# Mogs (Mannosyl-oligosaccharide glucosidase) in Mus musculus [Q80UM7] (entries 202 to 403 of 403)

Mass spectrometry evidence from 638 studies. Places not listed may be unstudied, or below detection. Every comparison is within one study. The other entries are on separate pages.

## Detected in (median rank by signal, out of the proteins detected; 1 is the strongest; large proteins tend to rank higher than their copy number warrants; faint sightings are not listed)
  pre-B cells — #1500 of 3100 (1 study)
  cecum — #1700 of 4200 (1 study)
  sciatic nerve — #2100 of 6700 (4 studies, 1800 to 2600)
  splenic CD4+ T cells — #1100 of 1700 (1 study)
  granulosa cells — #1500 of 3200 (1 study)
  diaphragm — #2100 of 6100 (1 study)
  aortic root — #1300 of 2400 (1 study)
  C2C12 myotubes — #1600 of 3800 (3 studies, 650 to 2300)
  astrocytes — #2200 of 6800 (2 studies, 1300 to 3100)
  macrophages — #2000 of 5500 (2 studies, 880 to 3100)
  neuroblastoma tumor — #2500 of 8200 (2 studies, 1700 to 3200)
  late 2-cell embryo — #2000 of 5200 (2 studies)
  E0771 cells — #2100 of 6000 (1 study)
  prostate — #1600 of 3100 (2 studies, 1300 to 1800)
  subcutaneous adipose tissue — #2200 of 6200 (2 studies, 2100 to 2300)
  subcutaneous white adipose tissue — #2200 of 6100 (3 studies, 1800 to 2400)
  primary myoblasts — #2000 of 5000 (2 studies, 1600 to 2500)
  cerebral cortex — #2300 of 6300 (11 studies, middle half 1800 to 3000)
  small cell lung cancer cells — #2200 of 5700 (1 study)
  peritoneal exudate cells — #2000 of 4700 (1 study)
  activated splenocytes — #2100 of 5000 (1 study)
  brain endothelial cells — #1900 of 4300 (5 studies, 1500 to 2000)
  TtT/GF cells — #1300 of 2000 (1 study)
  monocytic MDSCs — #1300 of 1900 (1 study)
  retina — #2000 of 4500 (9 studies, middle half 1300 to 2400)
  brain — #2300 of 6000 (29 studies, middle half 1800 to 2700)
  MII oocytes — #2200 of 5200 (2 studies, 1900 to 2400)
  saliva — #1600 of 2700 (1 study)
  cortex — #2200 of 5400 (2 studies, 1800 to 2700)
  C2C12 cells — #2400 of 6100 (2 studies, 1700 to 3000)
  ML-1 cells — #2500 of 7000 (1 study)
  calvarial osteoblasts — #2100 of 4800 (1 study)
  hippocampal CA pyramidal cell layer — #1900 of 3800 (1 study)
  dentate gyrus — #2100 of 4700 (1 study)
  forebrain — #2700 of 7600 (1 study)
  reprogrammed hepatocytes — #1900 of 3800 (1 study)
  dentate gyrus granule cell layer — #1900 of 3700 (1 study)
  full-grown oocytes — #2100 of 4200 (1 study)
  skeletal muscle — #2200 of 4600 (5 studies, 1400 to 2600)
  tendon — #1600 of 2300 (1 study)
  cortical thymic epithelial cells — #1800 of 2900 (1 study)
  cerebral microvessels — #1600 of 2300 (1 study)
  Purkinje cells — #1700 of 2600 (1 study)
  hypothalamus — #2700 of 6300 (5 studies, 1900 to 3100)
  hippocampus — #2400 of 5200 (25 studies, middle half 2000 to 2900)
  heart — #2400 of 4900 (10 studies, middle half 1600 to 3000)
  liver sinusoidal endothelial cells — #2800 of 6500 (1 study)
  thalamus — #3200 of 8800 (1 study)
  cortical neurons (Mus musculus with West Nile virus) — #2400 of 4800 (1 study)
  brown adipose tissue — #2400 of 4700 (7 studies, 1500 to 2600)
  reticulocytes — #1800 of 2700 (1 study)
  cerebellum — #2800 of 6300 (6 studies, 1500 to 4100)
  mIMCD-3 cells — #2500 of 5100 (2 studies, 1600 to 3500)
  pancreatic cancer cells — #3000 of 7100 (1 study)
  prefrontal cortex — #2700 of 5600 (4 studies, 2100 to 3300)
  oocytes — #2200 of 3600 (3 studies, 1300 to 2700)
  CLU177 cells — #2400 of 4100 (1 study)
  pancreatic cancer organoids — #2600 of 5100 (1 study)
  cultured hippocampal neurons — #2500 of 4400 (1 study)
  circle of Willis — #2400 of 4000 (1 study)
  pluripotent stem cells — #3200 of 7000 (1 study)
  lens — #2200 of 3200 (1 study)
  midbrain — #2800 of 5100 (1 study)
  spinal cord — #2900 of 5300 (2 studies, 2100 to 3700)
  embryonic stem cells — #2800 of 5000 (15 studies, middle half 2600 to 3100)
  olfactory bulb — #2900 of 5200 (2 studies, 1700 to 4100)
  gastrocnemius muscle — #2600 of 4100 (3 studies, 2200 to 2600)
  neocortex — #2900 of 5100 (1 study)
  cortical astrocytes — #3300 of 6500 (1 study)
  cardiomyocytes — #3200 of 5800 (2 studies, 2300 to 4100)
  striatum — #3300 of 6100 (6 studies, 2600 to 4100)
  heart left ventricle — #3100 of 5100 (2 studies, 2700 to 3400)
  cortical GFP-negative cells — #2900 of 4700 (1 study)
  right ventricle — #3000 of 4900 (1 study)
  right atrium — #3300 of 5500 (2 studies, 3000 to 3600)
  gastruloids — #3200 of 5000 (1 study)
  mammary xenograft tumor (Homo sapiens with Mus musculus) — #4200 of 8100 (1 study)
  soleus muscle — #3300 of 5000 (3 studies, 2700 to 3300)
  frontal cortex — #3400 of 5400 (2 studies, 2800 to 4100)
  left ventricle — #3300 of 5100 (2 studies, 3000 to 3700)
  left atrium — #3400 of 5300 (2 studies, 3200 to 3700)
  CGR8 cells — #4000 of 6000 (1 study)
  MH22a cells — #4300 of 6300 (1 study)

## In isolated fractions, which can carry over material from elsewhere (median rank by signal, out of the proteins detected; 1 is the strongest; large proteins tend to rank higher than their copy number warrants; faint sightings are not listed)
  spleen, integral membranes — #110 of 2200 (1 study)
  primary hepatocytes, culture medium — #170 of 2900 (1 study)
  intestine, integral membranes — #150 of 1900 (1 study)
  bone marrow, membranes — #340 of 8500 (1 study)
  tail tendon, soluble fraction — #220 of 2600 (1 study)
  lung, extracellular vesicles — #230 of 2600 (1 study)
  liver, nuclear extract — #430 of 6500 (1 study)
  bone marrow, cytoplasm — #480 of 8000 (1 study)
  placenta, extracellular vesicles — #190 of 1200 (1 study)
  J774 macrophages, light membranes — #320 of 3100 (1 study)
  kidney, integral membranes — #260 of 1700 (1 study)
  lung, integral membranes — #290 of 2200 (1 study)
  8661 pancreatic cancer cells, culture medium — #340 of 2600 (1 study)
  intestinal organoids, mitochondria — #350 of 2700 (1 study)
  urinary bladder, integral membranes — #330 of 1800 (1 study)
  liver, cytoplasm — #690 of 6600 (1 study)
  liver, mitochondria — #410 of 2300 (4 studies, 380 to 500)
  B16-F10 cells, protein aggregates — #330 of 1400 (1 study)
  retina, membranes — #600 of 4200 (1 study)
  liver, extracellular matrix — #600 of 2800 (1 study)
  pancreas, soluble fraction — #750 of 4000 (1 study)
  leptotene/zygotene spermatocytes, chromatin — #480 of 1700 (1 study)
  brain, pericentric heterochromatin — #650 of 2800 (1 study)
  kidney, extracted fraction — #600 of 2300 (1 study)
  liver, membranes — #790 of 3500 (1 study)
  small intestinal epithelial cells, membranes — #1200 of 6400 (1 study)
  GT1-7 cells, light organelle pellet — #890 of 3500 (1 study)
  brain, extracellular vesicles — #930 of 3700 (1 study)
  brain, membranes — #1100 of 4300 (2 studies, 1000 to 1100)
  pluripotent stem cells, chromatin — #1200 of 5600 (1 study)
  lung, nuclear extract — #1400 of 7400 (1 study)
  hepatic stellate cells, membranes — #1100 of 3900 (1 study)
  C2C12 cells, cytoplasm — #1500 of 6900 (1 study)
  primary myoblasts, cytoplasm — #1100 of 3800 (1 study)
  cerebral cortex, synaptoneurosomes — #1800 of 8600 (1 study)
  mesothelial cells, membranes — #1600 of 6000 (1 study)
  hippocampus, synaptosomes — #1900 of 8100 (1 study)
  C2C12 cells, nucleus — #1700 of 5800 (1 study)
  cerebral cortex, synaptosomes — #2100 of 8100 (1 study)
  kidney, nuclear extract — #2000 of 7200 (1 study)
  brain microvessels, microvascular fragments — #2400 of 9100 (1 study)

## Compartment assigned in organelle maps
  endoplasmic reticulum — cortical neurons, primary neurons, kidney, liver
  endoplasmic reticulum and golgi apparatus — E14TG2a cells

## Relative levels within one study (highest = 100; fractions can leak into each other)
  podocytes 100, mesangial cells 55, glomerular endothelial cells 45
  liver 100, kidney 38, brain 22
  intestinal crypt (Paneth cell-enriched) 100, intestinal villus 19, intestinal smooth muscle 12
  liver 100, kidney 47, brain 37
  bone marrow 100, liver 78, spleen 67, stomach 66, down to skeletal muscle 13
  dorsal root ganglion 100, sciatic nerve 68, paw skin 65, dorsal spinal cord 42
  fractions of neural stem cells: nucleus 100, whole 50, cytosol 8
  fractions of 4T1 cells: motile vesicles 100, 2800 g pellet 48, blebbisomes 46, large extracellular vesicles 17, down to small extracellular vesicles 3

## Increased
  sorafenib vs DMSO [C2C12 mouse myotubes]: 1.5-fold (n=3)
  CD3/CD28 activation for 24 h vs non-stimulated, empty vector [primary CD4+ T cells from mice transduced with an empty vector]: 1.8-fold (n=4)
  CD3/CD28 activation for 48 h vs non-stimulated, empty vector [primary CD4+ T cells from mice transduced with an empty vector]: 2.1-fold (n=4)
  CYLD-deficient vs wild-type, day 4 of reprogramming [mouse embryonic fibroblasts and early iPSC colonies during reprogramming with Yamanaka factors]: 1.5-fold (n=3)
  PD0325901 only (CHIR99021 withdrawn) for 3 days vs 2iL [mouse E14Tg2a embryonic stem cells]: 1.5-fold (n=3)
  wild-type LSD1 rescue vs Lsd1 knockout [mouse CCE embryonic stem cells]: 2-fold (n=4)
  8 weeks high-fat diet vs 8 weeks regular chow [epididymal visceral white adipose tissue of mice]: 4.4-fold (n=5)
  4 weeks high-fat diet then 4 weeks chow vs 8 weeks regular chow [epididymal visceral white adipose tissue of mice]: 3.6-fold (n=5)
  72 h vs 0 h [mouse embryonic stem cell-derived gastruloids]: 1.5-fold (n=3)
  96 h vs 0 h [mouse embryonic stem cell-derived gastruloids]: 1.9-fold (n=3)
  120 h vs 0 h [mouse embryonic stem cell-derived gastruloids]: 1.9-fold (n=3)
  unilateral ureteral obstruction vs sham operation [kidney of adult mice]: 2.1-fold (n=5)
  DEN-induced tumor vs nontumor tissue of DEN-treated mice [mitochondria isolated from liver of adult C3H/HeJ mice]: 1.5-fold (n=9)
  NPLC0393 vs no NPLC0393, both with CCl4 [liver of male C57BL/6 mice]: 1.5-fold (n=3)
  4F mini-oocytes (day 21) vs in vivo fully grown oocytes [oocyte-like cells (mini-oocytes) induced in culture from mouse embryonic stem cells vs fully grown oocytes collected from ovaries of mice]: 2.1-fold (n=3)
  8F mini-oocytes (day 21) vs in vivo fully grown oocytes [oocyte-like cells (mini-oocytes) induced in culture from mouse embryonic stem cells vs fully grown oocytes collected from ovaries of mice]: 2.2-fold (n=3)
  24 h activation with anti-CD3/CD28 vs resting, young mice [naive CD4+ T cells purified from spleens of mice]: 1.5-fold (n=3)
  E15.5 vs E14 [neocortex lysate of CD-1 mice]: 1.7-fold (n=3)
  24 h 2D culture of primary hepatocytes vs whole liver [primary hepatocytes isolated from liver of adult male C57BL/6NTac mice and 2D-cultured vs liver of adult male C57BL/6NTac mice]: 3.2-fold (n=8)
  zygotene vs leptotene spermatocytes [sorted male germ cells from mouse testis]: 1.8-fold (n=3)
  female vs male, in aged mice [tear fluid of C57BL/6 mice]: 2.2-fold (n=9)

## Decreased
  trametinib plus nintedanib (7 days) vs untreated [secreted proteins in concentrated culture supernatant of mouse 9091 pancreatic cancer cells]: 2.6-fold (n=3)
  TLR9 ligand added vs none, in wild-type B cells stimulated with anti-IgM and anti-CD40 [splenic CD23+ B cells from mice, purified and stimulated in vitro]: 1.5-fold (n=4)
  TLR9 ligand added vs none, in Rock1 knockout B cells stimulated with anti-IgM and anti-CD40 [splenic CD23+ B cells from mice, purified and stimulated in vitro]: 1.4-fold (n=4)
  Compound 27 Elovl1 inhibitor (7 days) vs vehicle [membrane fraction of bone marrow cells from INR leukemic mice co-cultured with bone marrow endothelial cells]: 1.5-fold (n=3)
  epiblast-like stem cells (72 h) vs 2iL ground state [mouse E14Tg2a embryonic stem cells]: 1.8-fold (n=3)
  2iL to serum/LIF for 3 days vs 2iL [mouse E14Tg2a embryonic stem cells]: 1.6-fold (n=3)
  Klhl13 and Dusp9 heterozygous deletion vs XX wild type [female 1.8 XX mouse embryonic stem cells]: 1.6-fold (n=6)
  Lsd1 knockout vs wild type [mouse CCE embryonic stem cells]: 1.8-fold (n=4)
  heterozygous Chchd10 mutant knock-in vs wild type [heart tissue of mice]: 1.5-fold (n=4)
  CCl4 vs olive oil control [liver of male C57BL/6 mice]: 1.5-fold (n=3)
  hepatocyte Tsc1 knockout with RagA GTP vs wild type [livers of adult female mice after 24 h fasting]: 1.4-fold (n=4)
  liver-specific Lonp1 knockout vs wild type [liver of mice]: 2-fold (n=3)
  IL-4 vs untreated [cultured primary mouse mast cells]: 1.6-fold (n=4)
  IgE and IL-4 vs untreated [cultured primary mouse mast cells]: 1.6-fold (n=4)
  Mettl9 knockout vs wild type [neural stem cells differentiated in culture from mouse E14 embryonic stem cells]: 1.8-fold (n=3)
  postnatal day 5 vs day 2 [oocytes isolated from mouse ovaries]: 1.6-fold (n=6)
  postnatal day 10 vs day 5 [oocytes isolated from mouse ovaries]: 1.6-fold (n=6)
  IFN-γ activation vs resting [phagosomes isolated from RAW264.7 mouse macrophages]: 1.9-fold (n=3)

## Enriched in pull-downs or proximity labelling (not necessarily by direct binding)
  ATG7(2) pull-down vs empty vector pull-down [anti-FLAG pull-downs from Atg7 knockout mouse embryonic fibroblasts]: quantified only in ATG7(2) bait (n=3)
  anti-TPR IP vs control rabbit serum IP [immunoprecipitates from wild-type E16.5 foetal testes of mice]: 3.2-fold (n=3)
  HA-FLAG-CCNF pull-down vs HA-FLAG-TBC1D7 pull-down [anti-HA pull-downs from mouse N2a cells stably expressing HA-FLAG-tagged proteins]: quantified only in CCNF bait (n=3)
  anti-α1 IP vs anti-Gria2/3 control IP [immunoprecipitates from mouse olfactory bulb extract]: 2.2-fold (n=4)
  RNA:ISD hybrid vs single-stranded ISD DNA [nucleic acid affinity pull-downs from lysates of mouse RAW 264.7 macrophages]: 2.2-fold (n=4)

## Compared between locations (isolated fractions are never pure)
  MoVes vs small EVs [extracellular vesicles from mouse 4T1 breast cancer cells]: 40-fold higher (n=3)
  MoVes vs large EVs [extracellular vesicles from mouse 4T1 breast cancer cells]: 5.1-fold higher (n=3)
  brain capillary fraction vs whole brain lysate [Mus musculus]: 1.9-fold higher (n=4)
  isolated brain endothelial cells vs full brain tissue [Mus musculus]: 1.6-fold higher (n=4)
  distal vs proximal colon epithelium [Mus musculus]: 1.6-fold lower (n=4)
  dorsal spinal cord vs dorsal root ganglia [Mus musculus]: 2.4-fold lower (n=6)
  BFP-positive vs reporter-negative cells [FACS-sorted cells from mouse embryonic stem cell-derived gastruloids]: 2.4-fold lower (n=3)
  crypt region (Paneth cell-enriched) vs villi [laser-capture microdissected regions of mouse small intestine]: 5.2-fold higher (n=3)
  crypt region (Paneth cell-enriched) vs smooth muscle [laser-capture microdissected regions of mouse small intestine]: 8.7-fold higher (n=3)
  kidney vs brain [Mus musculus]: 1.7-fold higher (n=2)
  kidney vs liver, ZT4 [Mus musculus nuclear extract]: 7.6-fold lower (n=3)
  kidney vs liver, ZT7 [Mus musculus nuclear extract]: 6.8-fold lower (n=3)
  kidney vs liver, ZT10 [Mus musculus nuclear extract]: 3-fold lower (n=3)
  liver vs brain [Mus musculus]: 4.5-fold higher (n=2)
  liver vs brain [Mus musculus]: 2.7-fold higher (n=2)
  lung vs liver, ZT7 [Mus musculus nuclear extract]: 5.7-fold lower (n=3)
  lung vs liver, ZT10 [Mus musculus nuclear extract]: 3.2-fold lower (n=3)
  nucleus vs whole cell input [mouse neural stem cells]: 1.8-fold higher (n=4)
  nucleus vs cytosol [mouse neural stem cells]: 10-fold higher (n=4)
  podocytes vs endothelial cells [Mus musculus]: 2.2-fold higher (n=5)
  preCFU-E vs preMegE, both wild type [Mus musculus]: 1.6-fold higher (n=3)
  outer nuclear layer vs photoreceptor segments, in control mice [Mus musculus]: 1.7-fold lower (n=6)
  exosomes vs parental cell lysate [Mus musculus T-cell blasts]: 1.6-fold higher (n=3)
  exosomes vs parental cell lysate [Mus musculus T-cell blasts]: 1.8-fold lower (n=3)